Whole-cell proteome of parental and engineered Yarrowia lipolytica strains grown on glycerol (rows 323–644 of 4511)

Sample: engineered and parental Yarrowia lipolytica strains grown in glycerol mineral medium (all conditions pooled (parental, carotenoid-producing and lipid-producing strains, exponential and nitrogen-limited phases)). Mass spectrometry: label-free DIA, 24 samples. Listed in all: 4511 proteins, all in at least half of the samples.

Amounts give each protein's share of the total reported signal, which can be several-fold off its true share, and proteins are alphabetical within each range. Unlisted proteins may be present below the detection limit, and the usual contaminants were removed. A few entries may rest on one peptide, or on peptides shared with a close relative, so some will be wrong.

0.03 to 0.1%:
  ADH2
  ALA1
  ARG8
  ATP20
  B0I71DRAFT_101660 Malate synthase
  B0I71DRAFT_105260 Uncharacterized protein
  B0I71DRAFT_10984 protein disulfide-isomerase
  B0I71DRAFT_111385 Muniscin C-terminal mu homology domain-domain-containing protein
  B0I71DRAFT_111440 Uncharacterized protein
  B0I71DRAFT_111666 Uncharacterized protein
  B0I71DRAFT_111949 Armadillo-type protein
  B0I71DRAFT_113382 Eukaryotic translation initiation factor 1A
  B0I71DRAFT_114066 Haloacid dehalogenase-like hydrolase-domain-containing protein
  B0I71DRAFT_118257 40S ribosomal protein S22
  B0I71DRAFT_120884 Uncharacterized protein
  B0I71DRAFT_120964 Fimbrin
  B0I71DRAFT_121365 allantoicase
  B0I71DRAFT_126342 Synaptobrevin-domain-containing protein
  B0I71DRAFT_126388 histidinol-phosphate transaminase
  B0I71DRAFT_126398 Ribosomal protein L37
  B0I71DRAFT_126466 Thioredoxin-like protein
  B0I71DRAFT_126578 Cysteine synthase 1
  B0I71DRAFT_126709 Sulfite reductase [NADPH] subunit beta
  B0I71DRAFT_126780 Phosphoribosylformylglycinamidine synthase
  B0I71DRAFT_126811 Hydroxymethylglutaryl-CoA synthase
  B0I71DRAFT_126823 C-1-tetrahydrofolate synthase, cytoplasmic
  B0I71DRAFT_126870 mannose-1-phosphate guanylyltransferase
  B0I71DRAFT_126883 Aconitate hydratase, mitochondrial
  B0I71DRAFT_126927 malate dehydrogenase
  B0I71DRAFT_126969 DnaJ domain-containing protein
  B0I71DRAFT_127057 Carnitine O-acetyltransferase, mitochondrial
  B0I71DRAFT_127079 Mitochondrial carrier domain-containing protein
  B0I71DRAFT_127213 Thioredoxin-like protein
  B0I71DRAFT_127267 Proteasome subunit alpha type
  B0I71DRAFT_127330 Eukaryotic peptide chain release factor GTP-binding subunit
  B0I71DRAFT_127444 Dihydrolipoamide dehydrogenase-binding protein of pyruvate dehydrogenase complex
  B0I71DRAFT_127509 Activator of Hsp90 ATPase
  B0I71DRAFT_127609 Anticodon-binding protein
  B0I71DRAFT_127619 P-loop containing nucleoside triphosphate hydrolase protein
  B0I71DRAFT_127653 LEA domain protein
  B0I71DRAFT_127693 dihydroorotase
  B0I71DRAFT_127855 glutamate-5-semialdehyde dehydrogenase
  B0I71DRAFT_127971 Ubiquitin-related domain-containing protein
  B0I71DRAFT_127999 NADP-dependent oxidoreductase domain-containing protein
  B0I71DRAFT_128175 Kinase-like domain-containing protein
  B0I71DRAFT_128241 Lysophospholipase
  B0I71DRAFT_128407 CCT-beta
  B0I71DRAFT_128453 DUF7732 domain-containing protein
  B0I71DRAFT_128564 Ubiquitin-activating enzyme E1 1
  B0I71DRAFT_128694 Adenosine kinase
  B0I71DRAFT_128901 Uncharacterized protein
  B0I71DRAFT_128921 glutamate--tRNA ligase
  B0I71DRAFT_129134 1,3-beta-glucanosyltransferase
  B0I71DRAFT_129264 UTP--glucose-1-phosphate uridylyltransferase
  B0I71DRAFT_129288 Uncharacterized protein
  B0I71DRAFT_129323 SWI/SNF and RSC complexes subunit ssr2
  B0I71DRAFT_129410 HTH La-type RNA-binding domain-containing protein
  B0I71DRAFT_129418 Small subunit of acetolactate synthase-domain-containing protein
  B0I71DRAFT_129526 P-loop containing nucleoside triphosphate hydrolase protein
  B0I71DRAFT_129644 ANTH domain-domain-containing protein
  B0I71DRAFT_129680 D-lactate dehydratase
  B0I71DRAFT_129714 sphingolipid C(9)-methyltransferase
  B0I71DRAFT_129724 nitric oxide dioxygenase
  B0I71DRAFT_129809 Sodium:solute symporter family-domain-containing protein
  B0I71DRAFT_129833 Inorganic phosphate transporter Pho88
  B0I71DRAFT_129851 Guanine deaminase
  B0I71DRAFT_129877 Endoplasmic reticulum transmembrane protein
  B0I71DRAFT_130153 Chaperonin 10-like protein
  B0I71DRAFT_130188 Calreticulin family-domain-containing protein
  B0I71DRAFT_130245 Uncharacterized protein
  B0I71DRAFT_130363 Uricase
  B0I71DRAFT_130428 argininosuccinate lyase
  B0I71DRAFT_130492 Peroxin/Dysferlin domain-containing protein
  B0I71DRAFT_130601 MICOS complex subunit MIC10
  B0I71DRAFT_130624 Zinc finger C2H2 LYAR-type domain-containing protein
  B0I71DRAFT_130750 Uncharacterized protein
  B0I71DRAFT_130910 Cell wall protein ECM33
  B0I71DRAFT_130937 NADH dehydrogenase [ubiquinone] 1 beta subcomplex subunit 9
  B0I71DRAFT_131137 Branched-chain-amino-acid aminotransferase
  B0I71DRAFT_131355 Aspartate--tRNA ligase, cytoplasmic
  B0I71DRAFT_131430 DNA-directed RNA polymerases I and III subunit RPAC1
  B0I71DRAFT_131686 Translation machinery associated TMA7
  B0I71DRAFT_131855 Mitochondrial carrier domain-containing protein
  B0I71DRAFT_131951 GTP-binding protein ypt1
  B0I71DRAFT_132113 NADH dehydrogenase [ubiquinone] 1 alpha subcomplex subunit 13
  B0I71DRAFT_132115 4-nitrophenylphosphatase
  B0I71DRAFT_132286 RRM domain-containing protein
  B0I71DRAFT_132404 Class I glutamine amidotransferase-like protein
  B0I71DRAFT_132445 Phenylalanine--tRNA ligase beta subunit
  B0I71DRAFT_132503 Mitochondrial carrier domain-containing protein
  B0I71DRAFT_132652 Alkaline phosphatase
  B0I71DRAFT_132690 Uncharacterized protein
  B0I71DRAFT_132773 Valine--tRNA ligase, mitochondrial
  B0I71DRAFT_132981 Carbon-nitrogen hydrolase
  B0I71DRAFT_133240 3-hydroxy-3-methylglutaryl coenzyme A reductase
  B0I71DRAFT_133246 Prohibitin
  B0I71DRAFT_133314 Uncharacterized protein
  B0I71DRAFT_133390 Clathrin heavy chain
  B0I71DRAFT_133489 Prohibitin
  B0I71DRAFT_133525 Phospho-2-dehydro-3-deoxyheptonate aldolase
  B0I71DRAFT_133637 Ornithine aminotransferase
  B0I71DRAFT_133658 (S)-ureidoglycine aminohydrolase cupin domain-containing protein
  B0I71DRAFT_133779 Mannose-6-phosphate isomerase
  B0I71DRAFT_133946 Phenylalanine--tRNA ligase alpha subunit
  B0I71DRAFT_134014 SAP domain-containing protein
  B0I71DRAFT_134162 Snare region anchored in the vesicle membrane C-terminus-domain-containing protein
  B0I71DRAFT_134172 Mannosyl-oligosaccharide glucosidase
  B0I71DRAFT_134193 phosphoserine transaminase
  B0I71DRAFT_134216 40S ribosomal protein S12
  B0I71DRAFT_134256 RRM domain-containing protein
  B0I71DRAFT_134282 Beta-lactamase/transpeptidase-like protein
  B0I71DRAFT_134379 pyridoxal 5'-phosphate synthase (glutamine hydrolyzing)
  B0I71DRAFT_134399 Yeats family-domain-containing protein
  B0I71DRAFT_134440 Phosphoribosylaminoimidazole carboxylase
  B0I71DRAFT_134560 Ribosome maturation protein
  B0I71DRAFT_134624 Septin-domain-containing protein
  B0I71DRAFT_135070 Glycine cleavage system P protein
  B0I71DRAFT_135129 60S ribosomal protein L33
  B0I71DRAFT_135387 Proteasome subunit alpha type
  B0I71DRAFT_135490 ATPase, V1/A1 complex, subunit E
  B0I71DRAFT_135504 Actin family
  B0I71DRAFT_135596 Tubulin alpha chain
  B0I71DRAFT_135658 Eukaryotic translation initiation factor 2 subunit alpha
  B0I71DRAFT_135732 DUF2804 domain-containing protein
  B0I71DRAFT_135850 Phosphoenolpyruvate carboxykinase (ATP)
  B0I71DRAFT_135884 P-type Na(+) transporter
  B0I71DRAFT_136049 Importin subunit alpha
  B0I71DRAFT_136075 Chorismate synthase
  B0I71DRAFT_136169 Large ribosomal subunit protein eL39
  B0I71DRAFT_136206 Acyl-CoA dehydrogenase/oxidase
  B0I71DRAFT_136315 OPT oligopeptide transporter protein-domain-containing protein
  B0I71DRAFT_136409 2-oxoglutarate dehydrogenase, mitochondrial
  B0I71DRAFT_136436 Aldehyde dehydrogenase 5, mitochondrial
  B0I71DRAFT_136559 Complex 1 LYR protein domain-containing protein
  B0I71DRAFT_136599 rRNA 2'-O-methyltransferase fibrillarin
  B0I71DRAFT_136757 Uncharacterized protein
  B0I71DRAFT_136889 60S acidic ribosomal protein P2
  B0I71DRAFT_136899 Uncharacterized protein
  B0I71DRAFT_137030 Peptidase M18
  B0I71DRAFT_137049 V-type proton ATPase subunit D
  B0I71DRAFT_137268 Histidine biosynthesis trifunctional protein
  B0I71DRAFT_137388 Proteasome subunit alpha type
  B0I71DRAFT_137473 26S proteasome regulatory subunit 4 homolog
  B0I71DRAFT_140856 Uncharacterized protein
  B0I71DRAFT_154735 3-hydroxyisobutyryl-CoA hydrolase
  B0I71DRAFT_154984 Guanylate kinase
  B0I71DRAFT_15537 Catalase
  B0I71DRAFT_162478 Uncharacterized protein
  B0I71DRAFT_162945 Coronin
  B0I71DRAFT_162965 Carboxypeptidase
  B0I71DRAFT_165843 Uncharacterized protein
  B0I71DRAFT_167724 Aspartate-semialdehyde dehydrogenase
  B0I71DRAFT_172270 H/ACA ribonucleoprotein complex subunit CBF5
  B0I71DRAFT_172324 Adenylyl cyclase-associated protein
  B0I71DRAFT_173394 Uncharacterized protein
  B0I71DRAFT_175194 HMG box domain-containing protein
  B0I71DRAFT_175441 NIPSNAP domain-containing protein
  B0I71DRAFT_176807 Uncharacterized protein
  B0I71DRAFT_219 ADP-ribosylation factor
  B0I71DRAFT_30726 Short/branched chain specific acyl-CoA dehydrogenase, mitochondrial
  B0I71DRAFT_38204 Uncharacterized protein
  B0I71DRAFT_38860 NADP-dependent oxidoreductase domain-containing protein
  B0I71DRAFT_41941 4-aminobutyrate aminotransferase
  B0I71DRAFT_46173 Amidophosphoribosyltransferase
  B0I71DRAFT_5917 26S proteasome regulatory subunit RPN1
  B0I71DRAFT_75252 Cytochrome c oxidase subunit IV-domain-containing protein
  B0I71DRAFT_81911 Uncharacterized protein
  B0I71DRAFT_89275 40S ribosomal protein S21
  B0I71DRAFT_91168 glutamine--fructose-6-phosphate transaminase (isomerizing)
  B0I71DRAFT_92147 Uncharacterized protein
  B0I71DRAFT_94506 Inositol-1-monophosphatase
  B0I71DRAFT_98209 Pyridoxal phosphate-dependent transferase
  BCP1
  CBR1
  CPA1
  CPR2
  EFM4
  ERG20-L
  ERG6
  HAS1
  HCR1
  HFD1
  HTZ1
  MCR1
  MIC60
  MPG1
  MRPL4
  N7BM
  ND5
  NIP1
  NOP58
  NOP9
  NPC2
  PDH1
  QCR7
  SAR1
  SBH1
  SEC13
  SEC14
  SEC31
  SEC61
  SOD1
  SUB2
  SVF1
  TIF35
  TIF6
  TIM54
  TRR1
  URA3
  URA5
  X325 Lytic polysaccharide monooxygenase-like protein X325
  YALI0E13057g Arginine biosynthesis bifunctional protein ArgJ, mitochondrial
  YALI0F14839g Eukaryotic translation initiation factor 3 subunit D
  YALI0_A19206g YALI0A19206p
  YALI0_B00858g YALI0B00858p
  YALI0_B01364g 3-isopropylmalate dehydratase
  YALI0_B01408g Carboxypeptidase
  YALI0_B08943g Tryptophan--tRNA ligase, cytoplasmic
  YALI0_B09647g Multifunctional fusion protein
  YALI0_B10362g YALI0B10362p
  YALI0_B21186g Peptide hydrolase
  YALI0_D00737g YALI0D00737p
  YALI0_D01573g YALI0D01573p
  YALI0_D05467g YALI0D05467p
  YALI0_D07942g YALI0D07942p
  YALI0_E02024g YALI0E02024p
  YALI0_E02090g phosphoglucomutase (alpha-D-glucose-1,6-bisphosphate-dependent)
  YALI0_E06457g Alpha-aminoadipate reductase
  YALI0_E17985g arginine--tRNA ligase
  YALI0_F02123g YALI0F02123p
  YALI0_F04015g Isopentenyl-diphosphate Delta-isomerase
  YALI0_F07315g Protein HGH1 homolog
  YALI0_F09273g YALI0F09273p
  YALI0_F13717g YALI0F13717p
  YALI0_F17248g YALI0F17248p
  YALI0_F30987g Catalase
  YALI1_A09593g Sugar phosphate phosphatase
  YALI1_C09467g Imidazole glycerol phosphate synthase hisHF
  YALI1_C12333g STI1 domain-containing protein
  YALI1_C23193g Glutamate-rich WD repeat-containing protein 1
  YALI1_D18577g cysteine--tRNA ligase
  YALI1_D26051g Heat shock protein 9/12-domain-containing protein
  YALI1_E18539g Phosphotransferase
  YALI1_E21406g Glutathione reductase
  YKT6

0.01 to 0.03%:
  ADK1
  ARO1
  B0I71DRAFT_103290 NADP-dependent oxidoreductase domain-containing protein
  B0I71DRAFT_105275 CoA-binding protein
  B0I71DRAFT_113985 Glycogen debranching enzyme
  B0I71DRAFT_118606 Uncharacterized protein
  B0I71DRAFT_122243 Uncharacterized protein
  B0I71DRAFT_126893 protein-serine/threonine phosphatase
  B0I71DRAFT_127002 Histidine--tRNA ligase, mitochondrial
  B0I71DRAFT_127367 Hsp70 protein-domain-containing protein
  B0I71DRAFT_127729 Putative RNA methyltransferase
  B0I71DRAFT_127932 GST N-terminal domain-containing protein
  B0I71DRAFT_128456 X-domain of DnaJ-containing-domain-containing protein
  B0I71DRAFT_129221 Uncharacterized protein
  B0I71DRAFT_129451 Peptidyl-prolyl cis-trans isomerase
  B0I71DRAFT_129629 Metallo-beta-lactamase domain-containing protein
  B0I71DRAFT_129916 non-specific serine/threonine protein kinase
  B0I71DRAFT_130308 Dipeptidyl peptidase 3
  B0I71DRAFT_130508 Glycolipid 2-alpha-mannosyltransferase
  B0I71DRAFT_130658 E2 ubiquitin-conjugating enzyme
  B0I71DRAFT_130932 Cupredoxin
  B0I71DRAFT_131104 Serine/threonine-protein phosphatase
  B0I71DRAFT_131192 NAD(P)-binding protein
  B0I71DRAFT_131264 T-complex protein 1 subunit gamma
  B0I71DRAFT_131414 Ribosomal protein L22/L17
  B0I71DRAFT_131741 Transcription elongation factor Spt6
  B0I71DRAFT_132735 H/ACA ribonucleoprotein complex subunit 2
  B0I71DRAFT_132820 La protein
  B0I71DRAFT_132996 2-isopropylmalate synthase
  B0I71DRAFT_133071 NAD-dependent epimerase/dehydratase domain-containing protein
  B0I71DRAFT_133231 asparagine--tRNA ligase
  B0I71DRAFT_133492 Glutathione S-transferase omega-like 2
  B0I71DRAFT_133655 Threonine dehydratase
  B0I71DRAFT_134118 Transcription initiation factor IIF subunit beta
  B0I71DRAFT_134203 Proteasome subunit alpha type
  B0I71DRAFT_134221 Rab proteins geranylgeranyltransferase
  B0I71DRAFT_135354 Methylenetetrahydrofolate reductase-domain-containing protein
  B0I71DRAFT_135367 Proteasome subunit alpha type
  B0I71DRAFT_135431 26S proteasome regulatory subunit 7 homolog
  B0I71DRAFT_135555 glucan endo-1,3-beta-D-glucosidase
  B0I71DRAFT_136244 Aspartate aminotransferase
  B0I71DRAFT_136838 CRAL-TRIO domain-containing protein
  B0I71DRAFT_136869 tRNA-binding domain-containing protein
  B0I71DRAFT_137065 Eukaryotic translation initiation factor 2 subunit gamma
  B0I71DRAFT_137226 Fumarylacetoacetase-like C-terminal domain-containing protein
  B0I71DRAFT_139327 RNA polymerase II degradation factor 1
  B0I71DRAFT_157762 Uncharacterized protein
  B0I71DRAFT_165156 Crh-like protein
  B0I71DRAFT_166702 Uncharacterized protein
  B0I71DRAFT_168901 MICOS complex subunit
  B0I71DRAFT_169416 Proteasome subunit alpha type
  B0I71DRAFT_176535 Translocase of outer membrane 40 kDa subunit
  B0I71DRAFT_20070 Importin-95
  B0I71DRAFT_31060 Mitochondrial carrier domain-containing protein
  B0I71DRAFT_32121 Ras family-domain-containing protein
  B0I71DRAFT_79218 6-phosphogluconolactonase-like protein
  B0I71DRAFT_92793 T-complex protein 1 subunit epsilon
  B0I71DRAFT_93305 assimilatory sulfite reductase (NADPH)
  B0I71DRAFT_93821 Alpha/Beta hydrolase protein
  B0I71DRAFT_94494 Surface antigen-domain-containing protein
  CCT4
  CPR6
  LYS4
  PAT1
  PKAR
  RTC5
  SDS23
  YALI0A18337g Acyl-protein thioesterase 1
  YALI0E28963g Adenylosuccinate synthetase
  YALI0F00396g Leucine aminopeptidase 2
  YALI0_B20372g NADH dehydrogenase [ubiquinone] flavoprotein 1, mitochondrial
  YALI0_D11770g 26S proteasome regulatory subunit 6B homolog
  YALI0_D12056g YALI0D12056p
  YALI0_E34771g YALI0E34771p
  YALI1_E08620g Uncharacterized protein
  YALI1_F24228g HMG box domain-containing protein
  YOP1